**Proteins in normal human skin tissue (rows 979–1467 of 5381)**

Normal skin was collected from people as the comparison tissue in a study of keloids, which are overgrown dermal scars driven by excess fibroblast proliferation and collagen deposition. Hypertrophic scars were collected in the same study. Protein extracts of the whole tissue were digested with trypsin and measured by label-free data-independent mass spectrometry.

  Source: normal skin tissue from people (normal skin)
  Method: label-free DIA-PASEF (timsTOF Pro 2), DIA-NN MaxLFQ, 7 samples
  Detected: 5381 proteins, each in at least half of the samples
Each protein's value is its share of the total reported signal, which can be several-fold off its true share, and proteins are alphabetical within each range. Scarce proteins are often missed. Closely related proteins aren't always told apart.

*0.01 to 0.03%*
ACADS (Short-chain specific acyl-CoA dehydrogenase, mitochondrial); ACLY (ATP-citrate synthase); ACO1 (Cytoplasmic aconitate hydratase); ACOT1 (Acyl-coenzyme A thioesterase 1); ACP1 (Low molecular weight phosphotyrosine protein phosphatase); ADH5 (Alcohol dehydrogenase class-3); ADK (Adenosine kinase); ADPRS (ADP-ribosylhydrolase ARH3).
AHCYL2 (Adenosylhomocysteinase 3); AHSA1 (Activator of 90 kDa heat shock protein ATPase homolog 1); AIFM1 (Apoptosis-inducing factor 1, mitochondrial); AIMP2 (Aminoacyl tRNA synthase complex-interacting multifunctional protein 2); AIP (AH receptor-interacting protein); AK4 (Adenylate kinase 4, mitochondrial); ALAD (Delta-aminolevulinic acid dehydratase); ALDH16A1 (Aldehyde dehydrogenase family 16 member A1).
ALDH1L2 (Mitochondrial 10-formyltetrahydrofolate dehydrogenase); ALDH4A1 (Delta-1-pyrroline-5-carboxylate dehydrogenase, mitochondrial); ALDH6A1 (Methylmalonate-semialdehyde/malonate-semialdehyde dehydrogenase [acylating], mitochondrial); ALOX15B (Polyunsaturated fatty acid lipoxygenase ALOX15B); AMDHD2 (N-acetylglucosamine-6-phosphate deacetylase); ANKFY1 (Rabankyrin-5); ANP32B (Acidic leucine-rich nuclear phosphoprotein 32 family member B); ANXA3 (Annexin A3).
ANXA8L1 (Annexin A8-like protein 1); ANXA9 (Annexin A9); AOX1 (Aldehyde oxidase); AP1G1 (AP-1 complex subunit gamma-1); AP1M1 (AP-1 complex subunit mu-1); AP2M1 (AP-2 complex subunit mu); AP3B1 (AP-3 complex subunit beta-1); APOH (Beta-2-glycoprotein 1).
APPL1 (DCC-interacting protein 13-alpha); ARFIP1 (Arfaptin-1); ARHGDIB (Rho GDP-dissociation inhibitor 2); ARL3 (ADP-ribosylation factor-like protein 3); ARPC1B (Actin-related protein 2/3 complex subunit 1B); ATL3 (Atlastin-3); ATOX1 (Copper transport protein ATOX1); BAG3 (BAG family molecular chaperone regulator 3).
BASP1 (Brain acid soluble protein 1); BPGM (Bisphosphoglycerate mutase); BSG (Basigin); BUB3 (Mitotic checkpoint protein BUB3); BZW1 (eIF5-mimic protein 2); C1QBP (Complement component 1 Q subcomponent-binding protein, mitochondrial); C1R (Complement C1r subcomponent); C1S (Complement C1s subcomponent).
C5 (Complement C5); C8A (Complement component C8 alpha chain); C8G (Complement component C8 gamma chain); CAB39 (Calcium-binding protein 39); CAMK2D (Calcium/calmodulin-dependent protein kinase type II subunit delta); CARD18 (Caspase recruitment domain-containing protein 18); CASP1 (Caspase-1); CASP3 (Caspase-3).
CCAR2 (Cell cycle and apoptosis regulator protein 2); CCDC6 (Coiled-coil domain-containing protein 6); CCT4 (T-complex protein 1 subunit delta); CD248 (Endosialin); CD47 (Leukocyte surface antigen CD47); CDC37 (Hsp90 co-chaperone Cdc37); CEPT1 (Choline/ethanolaminephosphotransferase 1); CFHR1 (Complement factor H-related protein 1).
CHCHD3 (MICOS complex subunit MIC19); CIAPIN1 (Anamorsin); CIRBP (Cold-inducible RNA-binding protein); CISD1 (CDGSH iron-sulfur domain-containing protein 1); CLCA2 (Calcium-activated chloride channel regulator 2); CLIC3 (Chloride intracellular channel protein 3); CLTA (Clathrin light chain A); CNN2 (Calponin-2).
CNN3 (Calponin-3); CNP (2',3'-cyclic-nucleotide 3'-phosphodiesterase); COL17A1 (Collagen alpha-1(XVII) chain); COL28A1 (Collagen alpha-1(XXVIII) chain); COL4A1 (Collagen alpha-1(IV) chain); COL7A1 (Collagen alpha-1(VII) chain); COPG1 (Coatomer subunit gamma-1); CORO1A (Coronin-1A).
COX7A1 (Cytochrome c oxidase subunit 7A1, mitochondrial); CPB2 (Carboxypeptidase B2); CPSF6 (Cleavage and polyadenylation specificity factor subunit 6); CRIP1 (Cysteine-rich protein 1); CRK (Adapter molecule crk); CRYAB (Alpha-crystallin B chain); CRYL1 (Lambda-crystallin homolog); CSNK1A1 (Casein kinase I isoform alpha).
CST6 (Cystatin-M); CTBP1 (C-terminal-binding protein 1); CTHRC1 (Collagen triple helix repeat-containing protein 1); CTSA (Lysosomal protective protein); CTSC (Dipeptidyl peptidase 1); CTTN (Src substrate cortactin); CUL5 (Cullin-5); CYC1 (Cytochrome c1, heme protein, mitochondrial).
DAB2 (Disabled homolog 2); DCLK1 (Serine/threonine-protein kinase DCLK1); DCTN1 (Dynactin subunit 1); DCTN3 (Dynactin subunit 3); DDX19A/DDX19B (ATP-dependent RNA helicase DDX19A); DDX6 (Probable ATP-dependent RNA helicase DDX6); DEK (Protein DEK); DGLUCY (D-glutamate cyclase, mitochondrial).
DIAPH1 (Protein diaphanous homolog 1); DLAT (Dihydrolipoyllysine-residue acetyltransferase component of pyruvate dehydrogenase complex, mitochondrial); DLD (Dihydrolipoyl dehydrogenase, mitochondrial); DNAJA2 (DnaJ homolog subfamily A member 2); DNAJB1 (DnaJ homolog subfamily B member 1); DNAJB11 (DnaJ homolog subfamily B member 11); DNAJC11 (DnaJ homolog subfamily C member 11); DNASE2 (Deoxyribonuclease-2-alpha).
DPY30 (Protein dpy-30 homolog); DPYD (Dihydropyrimidine dehydrogenase [NADP(+)]); DSG3 (Desmoglein-3); DUT (Deoxyuridine 5'-triphosphate nucleotidohydrolase, mitochondrial); DYNC1LI2 (Cytoplasmic dynein 1 light intermediate chain 2); DYSF (Dysferlin); ECHDC1 (Ethylmalonyl-CoA decarboxylase); ECHS1 (Enoyl-CoA hydratase, mitochondrial).
ECI1 (Enoyl-CoA delta isomerase 1, mitochondrial); EEA1 (Early endosome antigen 1); EFEMP2 (EGF-containing fibulin-like extracellular matrix protein 2); EFTUD2 (116 kDa U5 small nuclear ribonucleoprotein component); EIF1 (Eukaryotic translation initiation factor 1); EIF1AX (Eukaryotic translation initiation factor 1A, X-chromosomal); EIF2B1 (Translation initiation factor eIF2B subunit alpha); EIF2B4 (Translation initiation factor eIF2B subunit delta).
EIF2S1 (Eukaryotic translation initiation factor 2 subunit 1); EIF2S2 (Eukaryotic translation initiation factor 2 subunit 2); EIF3F (Eukaryotic translation initiation factor 3 subunit F); EIF3I (Eukaryotic translation initiation factor 3 subunit I); EIF3L (Eukaryotic translation initiation factor 3 subunit L); EIF3M (Eukaryotic translation initiation factor 3 subunit M); EIF4E (Eukaryotic translation initiation factor 4E); EIF4G1 (Eukaryotic translation initiation factor 4 gamma 1).
EIF4G2 (Eukaryotic translation initiation factor 4 gamma 2); ELOB (Elongin-B); ELOC (Elongin-C); EMD (Emerin); EML2 (Echinoderm microtubule-associated protein-like 2); ENTPD1 (Ectonucleoside triphosphate diphosphohydrolase 1); EPB41L2 (Band 4.1-like protein 2); EPRS1 (Bifunctional glutamate/proline--tRNA ligase).
EPS8L2 (Epidermal growth factor receptor kinase substrate 8-like protein 2); ERAP1 (Endoplasmic reticulum aminopeptidase 1); ERAP2 (Endoplasmic reticulum aminopeptidase 2); ERC1 (ELKS/Rab6-interacting/CAST family member 1); ERLIN2 (Erlin-2); ERO1A (ERO1-like protein alpha); ETFA (Electron transfer flavoprotein subunit alpha, mitochondrial); FAH (Fumarylacetoacetase).
FAHD1 (Oxaloacetate tautomerase FAHD1, mitochondrial); FAM120A (Constitutive coactivator of PPAR-gamma-like protein 1); FARSB (Phenylalanine--tRNA ligase beta subunit); FBP1 (Fructose-1,6-bisphosphatase 1); FDPS (Farnesyl pyrophosphate synthase); FERMT3 (Fermitin family homolog 3); FKBP3 (Peptidyl-prolyl cis-trans isomerase FKBP3); FKBP4 (Peptidyl-prolyl cis-trans isomerase FKBP4).
FKBP5 (Peptidyl-prolyl cis-trans isomerase FKBP5); FKBP9 (Peptidyl-prolyl cis-trans isomerase FKBP9); FLII (Protein flightless-1 homolog); FLOT1 (Flotillin-1); FUNDC2 (FUN14 domain-containing protein 2); FYCO1 (FYVE and coiled-coil domain-containing protein 1); G3BP1 (Ras GTPase-activating protein-binding protein 1); GAR1 (H/ACA ribonucleoprotein complex subunit 1).
GART (Trifunctional purine biosynthetic protein adenosine-3); GCA (Grancalcin); GCLC (Glutamate--cysteine ligase catalytic subunit); GGCT (Gamma-glutamylcyclotransferase); GGT5 (Glutathione hydrolase 5 proenzyme); GLIPR2 (Golgi-associated plant pathogenesis-related protein 1); GLRX3 (Glutaredoxin-3); GMPR2 (GMP reductase 2).
GMPS (GMP synthase [glutamine-hydrolyzing]); GNA11 (Guanine nucleotide-binding protein subunit alpha-11); GNAQ (Guanine nucleotide-binding protein G(q) subunit alpha); GPC1 (Glypican-1); GPD1 (Glycerol-3-phosphate dehydrogenase [NAD(+)], cytoplasmic); GPS1 (COP9 signalosome complex subunit 1); GRHPR (Glyoxylate reductase/hydroxypyruvate reductase); GSTZ1 (Maleylacetoacetate isomerase).
GYG1 (Glycogenin-1); HARS1 (Histidine--tRNA ligase, cytoplasmic); HBG1 (Hemoglobin subunit gamma-1); HDLBP (Vigilin); HEBP1 (Heme-binding protein 1); HEXA (Beta-hexosaminidase subunit alpha); HIBADH (3-hydroxyisobutyrate dehydrogenase, mitochondrial); HLA-B (HLA class I histocompatibility antigen, B alpha chain).
HMGCS1 (Hydroxymethylglutaryl-CoA synthase, cytoplasmic); HNRNPA0 (Heterogeneous nuclear ribonucleoprotein A0); HP1BP3 (Heterochromatin protein 1-binding protein 3); HPRT1 (Hypoxanthine-guanine phosphoribosyltransferase); HRG (Histidine-rich glycoprotein); HSD17B8 ((3R)-3-hydroxyacyl-CoA dehydrogenase); HSPB6 (Heat shock protein beta-6); HUWE1 (E3 ubiquitin-protein ligase HUWE1).
HYOU1 (Hypoxia up-regulated protein 1); IARS2 (Isoleucine--tRNA ligase, mitochondrial); IGLV1-51 (Immunoglobulin lambda variable 1-51); IGLV3-19 (Immunoglobulin lambda variable 3-19); IL18 (Interleukin-18); ILK (Scaffold protein ILK); IMMT (MICOS complex subunit MIC60); IMPA2 (Inositol monophosphatase 2).
IPO5 (Importin-5); IQGAP2 (Ras GTPase-activating-like protein IQGAP2); ISOC1 (Isochorismatase domain-containing protein 1); ITGA5 (Integrin alpha-5); ITGA6 (Integrin alpha-6); ITGAV (Integrin alpha-V); ITGB2 (Integrin beta-2); JCHAIN (Immunoglobulin J chain).
JPT1 (Jupiter microtubule associated homolog 1); KANK2 (KN motif and ankyrin repeat domain-containing protein 2); KARS1 (Lysine--tRNA ligase); KIF5B (Kinesin-1 heavy chain); KLK9 (Kallikrein-9); KTN1 (Kinectin); LAD1 (Ladinin-1); LAMA5 (Laminin subunit alpha-5).
LAMB1 (Laminin subunit beta-1); LCN2 (Neutrophil gelatinase-associated lipocalin); LETM1 (Mitochondrial proton/calcium exchanger protein); LNPEP (Leucyl-cystinyl aminopeptidase); LONP1 (Lon protease homolog, mitochondrial); LRBA (Lipopolysaccharide-responsive and beige-like anchor protein); LRRC59 (Leucine-rich repeat-containing protein 59); LSS (Lanosterol synthase).
LTBP4 (Latent-transforming growth factor beta-binding protein 4); LXN (Latexin); LYPLAL1 (Lysophospholipase-like protein 1); MANF (Mesencephalic astrocyte-derived neurotrophic factor); MAP1B (Microtubule-associated protein 1B); MAPK13 (Mitogen-activated protein kinase 13); MAPK14 (Mitogen-activated protein kinase 14); MAPRE1 (Microtubule-associated protein RP/EB family member 1).
MAT2A (S-adenosylmethionine synthase isoform type-2); MBNL1 (Muscleblind-like protein 1); MCAM (Cell surface glycoprotein MUC18); MECP2 (Methyl-CpG-binding protein 2); MFN2 (Mitofusin-2); MGST1 (Microsomal glutathione S-transferase 1); MLEC (Malectin); MMP14 (Matrix metalloproteinase-14).
MMP2 (72 kDa type IV collagenase); MNDA (Myeloid cell nuclear differentiation antigen); MOB4 (MOB-like protein phocein); MOGS (Mannosyl-oligosaccharide glucosidase); MRC1 (Macrophage mannose receptor 1); MRTO4 (mRNA turnover protein 4 homolog); MT-ND4 (NADH-ubiquinone oxidoreductase chain 4); MTA2 (Metastasis-associated protein MTA2).
MTCH2 (Mitochondrial carrier homolog 2); MTDH (Protein LYRIC); MYG1 (MYG1 exonuclease); MYH14 (Myosin-14); MYO1D (Unconventional myosin-Id); NAE1 (NEDD8-activating enzyme E1 regulatory subunit); NAGA (Alpha-N-acetylgalactosaminidase); NANS (N-acetylneuraminate-9-phosphate synthase).
NAP1L1 (Nucleosome assembly protein 1-like 1); NAPRT (Nicotinate phosphoribosyltransferase); NCCRP1 (F-box only protein 50); NCKAP1 (Nck-associated protein 1); NDRG1 (Protein NDRG1); NDUFA13 (NADH dehydrogenase [ubiquinone] 1 alpha subcomplex subunit 13); NDUFA9 (NADH dehydrogenase [ubiquinone] 1 alpha subcomplex subunit 9, mitochondrial); NDUFB10 (NADH dehydrogenase [ubiquinone] 1 beta subcomplex subunit 10).
NDUFS7 (NADH dehydrogenase [ubiquinone] iron-sulfur protein 7, mitochondrial); NHERF1 (Na(+)/H(+) exchange regulatory cofactor NHE-RF1); NIBAN1 (Protein Niban 1); NID2 (Nidogen-2); NIPSNAP3A (Protein NipSnap homolog 3A); NOP58 (Nucleolar protein 58); NPC2 (NPC intracellular cholesterol transporter 2); NPTN (Neuroplastin).
NRM (Nurim); NUCB1 (Nucleobindin-1); NUDC (Nuclear migration protein nudC); NUMA1 (Nuclear mitotic apparatus protein 1); OGA (Protein O-GlcNAcase); OLFML1 (Olfactomedin-like protein 1); PACSIN2 (Protein kinase C and casein kinase substrate in neurons protein 2); PAFAH1B3 (Platelet-activating factor acetylhydrolase IB subunit alpha1).
PALLD (Palladin); PARVA (Alpha-parvin); PAWR (PRKC apoptosis WT1 regulator protein); PCBD1 (Pterin-4-alpha-carbinolamine dehydratase); PCCA (Propionyl-CoA carboxylase alpha chain, mitochondrial); PCYOX1 (Prenylcysteine oxidase 1); PDAP1 (28 kDa heat- and acid-stable phosphoprotein); PDCD4 (Programmed cell death protein 4).
PDCD6 (Programmed cell death protein 6); PDHB (Pyruvate dehydrogenase E1 component subunit beta, mitochondrial); PDLIM5 (PDZ and LIM domain protein 5); PDXK (Pyridoxal kinase); PEA15 (Astrocytic phosphoprotein PEA-15); PEX11B (Peroxisomal membrane protein 11B); PGLYRP2 (N-acetylmuramoyl-L-alanine amidase); PGM1 (Phosphoglucomutase-1).
PHYHD1 (Phytanoyl-CoA dioxygenase domain-containing protein 1); PIAS4 (E3 SUMO-protein ligase PIAS4); PIP (Prolactin-inducible protein); PITHD1 (PITH domain-containing protein 1); PLBD1 (Phospholipase B-like 1); PLBD2 (Putative phospholipase B-like 2); PLCD1 (1-phosphatidylinositol 4,5-bisphosphate phosphodiesterase delta-1); PLPP3 (Phospholipid phosphatase 3).
PLXNB2 (Plexin-B2); PML (Protein PML); POF1B (Protein POF1B); POLD1 (DNA polymerase delta catalytic subunit); PPCS (Phosphopantothenate--cysteine ligase); PPIC (Peptidyl-prolyl cis-trans isomerase C); PPP1CB (Serine/threonine-protein phosphatase PP1-beta catalytic subunit); PPP1CC (Serine/threonine-protein phosphatase PP1-gamma catalytic subunit).
PPP3R1 (Calcineurin subunit B type 1); PPP5C (Serine/threonine-protein phosphatase 5); PRDX4 (Peroxiredoxin-4); PREB (Guanine nucleotide-exchange factor SEC12); PREP (Prolyl endopeptidase); PRKACA (cAMP-dependent protein kinase catalytic subunit alpha); PROCR (Endothelial protein C receptor); PRPS2 (Ribose-phosphate pyrophosphokinase 2).
PRPSAP2 (Phosphoribosyl pyrophosphate synthase-associated protein 2); PRXL2A (Peroxiredoxin-like 2A); PSAT1 (Phosphoserine aminotransferase); PSMA5 (Proteasome subunit alpha type-5); PSMB1 (Proteasome subunit beta type-1); PSMB7 (Proteasome subunit beta type-7); PSMB8 (Proteasome subunit beta type-8); PSMB9 (Proteasome subunit beta type-9).
PSMC6 (26S proteasome regulatory subunit 10B); PSMD1 (26S proteasome non-ATPase regulatory subunit 1); PSMD12 (26S proteasome non-ATPase regulatory subunit 12); PSMD2 (26S proteasome non-ATPase regulatory subunit 2); PSMD3 (26S proteasome non-ATPase regulatory subunit 3); PSMD9 (26S proteasome non-ATPase regulatory subunit 9); PSME3 (Proteasome activator complex subunit 3); PSMF1 (Proteasome inhibitor PI31 subunit).
PTGES (Prostaglandin E synthase); PTGES3 (Prostaglandin E synthase 3); PTGFRN (Prostaglandin F2 receptor negative regulator); PTGS1 (Prostaglandin G/H synthase 1); PTK7 (Inactive tyrosine-protein kinase 7); PURA (Transcriptional activator protein Pur-alpha); PYGL (Glycogen phosphorylase, liver form); QARS1 (Glutamine--tRNA ligase).
RAB13 (Ras-related protein Rab-13); RAB31 (Ras-related protein Rab-31); RAB32 (Ras-related protein Rab-32); RAB34 (Ras-related protein Rab-34); RAB38 (Ras-related protein Rab-38); RALB (Ras-related protein Ral-B); RANBP1 (Ran-specific GTPase-activating protein); RAP2C (Ras-related protein Rap-2c).
RBBP4 (Histone-binding protein RBBP4); RBM39 (RNA-binding protein 39); RBP4 (Retinol-binding protein 4); RCN1 (Reticulocalbin-1); RDH12 (Retinol dehydrogenase 12); RHOG (Rho-related GTP-binding protein RhoG); RMDN3 (Regulator of microtubule dynamics protein 3); RO60 (RNA-binding protein RO60).
RPL23A (Large ribosomal subunit protein uL23); RPL28 (Large ribosomal subunit protein eL28); RPL3 (Large ribosomal subunit protein uL3); RPL32 (Large ribosomal subunit protein eL32); RPL34 (Large ribosomal subunit protein eL34); RPL36 (Large ribosomal subunit protein eL36); RPP38 (Ribonuclease P protein subunit p38); RPS10 (Small ribosomal subunit protein eS10).
RPS11 (Small ribosomal subunit protein uS17); RPS24 (Small ribosomal subunit protein eS24); RPS27L (Ribosomal protein eS27-like); RPS28 (Small ribosomal subunit protein eS28); RPS7 (Small ribosomal subunit protein eS7); RRBP1 (Ribosome-binding protein 1); RTCB (RNA-splicing ligase RtcB homolog); RTN3 (Reticulon-3).
RUVBL1 (RuvB-like 1); RUVBL2 (RuvB-like 2); SAA4 (Serum amyloid A-4 protein); SACM1L (Phosphatidylinositol-3-phosphatase SAC1); SCARB2 (Lysosome membrane protein 2); SCP2 (Sterol carrier protein 2); SCRN2 (Secernin-2); SDHB (Succinate dehydrogenase [ubiquinone] iron-sulfur subunit, mitochondrial).
SEC13 (Protein SEC13 homolog); SEC22B (Vesicle-trafficking protein SEC22b); SEC23A (Protein transport protein Sec23A); SEC31A (Protein transport protein Sec31A); SEC61A1 (Protein transport protein Sec61 subunit alpha isoform 1); SEC61B (Protein transport protein Sec61 subunit beta); SEPTIN5 (Septin-5); SERBP1 (SERPINE1 mRNA-binding protein 1).
SERPINA3 (Alpha-1-antichymotrypsin); SERPIND1 (Heparin cofactor 2); SERPINH1 (Serpin H1); SF3A1 (Splicing factor 3A subunit 1); SF3B3 (Splicing factor 3B subunit 3); SH3GL1 (Endophilin-A2); SLC25A12 (Electrogenic aspartate/glutamate antiporter SLC25A12, mitochondrial); SLC25A4 (ADP/ATP translocase 1).
SLC3A2 (Amino acid transporter heavy chain SLC3A2); SMARCC2 (SWI/SNF complex subunit SMARCC2); SNCG (Gamma-synuclein); SNRNP70 (U1 small nuclear ribonucleoprotein 70 kDa); SNRPB/SNRPN (Small nuclear ribonucleoprotein-associated proteins B and B'); SNRPD2 (Small nuclear ribonucleoprotein Sm D2); SNRPE (Small nuclear ribonucleoprotein E); SNX1 (Sorting nexin-1).
SNX12 (Sorting nexin-12); SNX3 (Sorting nexin-3); SNX6 (Sorting nexin-6); SORBS1 (Sorbin and SH3 domain-containing protein 1); SORD (Sorbitol dehydrogenase); SPARC (SPARC); SPCS3 (Signal peptidase complex subunit 3); SPRR1B/SPRR1A (Cornifin-B).
SPTBN2 (Spectrin beta chain, non-erythrocytic 2); SRM (Spermidine synthase); SRSF11 (Serine/arginine-rich splicing factor 11); SRSF6 (Serine/arginine-rich splicing factor 6); SRSF9 (Serine/arginine-rich splicing factor 9); SSBP1 (Single-stranded DNA-binding protein, mitochondrial); STAB1 (Stabilin-1); STAG2 (Cohesin subunit SA-2).
STARD10 (START domain-containing protein 10); STEAP4 (Metalloreductase STEAP4); STK24 (Serine/threonine-protein kinase 24); STRAP (Serine-threonine kinase receptor-associated protein); STRIP1 (Striatin-interacting protein 1); STT3A (Dolichyl-diphosphooligosaccharide--protein glycosyltransferase subunit STT3A); STT3B (Dolichyl-diphosphooligosaccharide--protein glycosyltransferase subunit STT3B); STX4 (Syntaxin-4).
SUCLA2 (Succinate--CoA ligase [ADP-forming] subunit beta, mitochondrial); SUCLG1 (Succinate--CoA ligase [ADP/GDP-forming] subunit alpha, mitochondrial); SUCLG2 (Succinate--CoA ligase [GDP-forming] subunit beta, mitochondrial); SUMO1 (Small ubiquitin-related modifier 1); SUPT16H (FACT complex subunit SPT16); SUPT6H (Transcription elongation factor SPT6); SURF4 (Surfeit locus protein 4); SWAP70 (Switch-associated protein 70).
TAP2 (Antigen peptide transporter 2); TAPBP (Tapasin); TBCA (Tubulin-specific chaperone A); TIMM13 (Mitochondrial import inner membrane translocase subunit Tim13); TM9SF2 (Transmembrane 9 superfamily member 2); TM9SF3 (Transmembrane 9 superfamily member 3); TM9SF4 (Transmembrane 9 superfamily member 4); TMED9 (Transmembrane emp24 domain-containing protein 9).
TMEM205 (Transmembrane protein 205); TMEM45A (Transmembrane protein 45A); TNPO1 (Transportin-1); TNPO2 (Transportin-2); TOMM40 (Mitochondrial import receptor subunit TOM40 homolog); TPD52 (Tumor protein D52); TPPP3 (Tubulin polymerization-promoting protein family member 3); TRIM25 (E3 ubiquitin/ISG15 ligase TRIM25).
TTC38 (Tetratricopeptide repeat protein 38); TXNL1 (Thioredoxin-like protein 1); TXNRD1 (Thioredoxin reductase 1, cytoplasmic); U2AF1 (Splicing factor U2AF 35 kDa subunit); UBE2I (SUMO-conjugating enzyme UBC9); UBE2K (Ubiquitin-conjugating enzyme E2 K); UBQLN1 (Ubiquilin-1); UFM1 (Ubiquitin-fold modifier 1).
UGDH (UDP-glucose 6-dehydrogenase); UNC45A (Protein unc-45 homolog A); UPF1 (Regulator of nonsense transcripts 1); UQCRB (Cytochrome b-c1 complex subunit 7); USP9X (Ubiquitin carboxyl-terminal hydrolase 9X); UTRN (Utrophin); VARS1 (Valine--tRNA ligase); VKORC1 (Vitamin K epoxide reductase complex subunit 1).
VPS25 (Vacuolar protein-sorting-associated protein 25); VPS4A (Vacuolar protein sorting-associated protein 4A); VWA5A (von Willebrand factor A domain-containing protein 5A); WARS1 (Tryptophan--tRNA ligase, cytoplasmic); WASF2 (Actin-binding protein WASF2); XPO1 (Exportin-1); YARS1 (Tyrosine--tRNA ligase, cytoplasmic); ZNF207 (BUB3-interacting and GLEBS motif-containing protein ZNF207).
ZYX (Zyxin).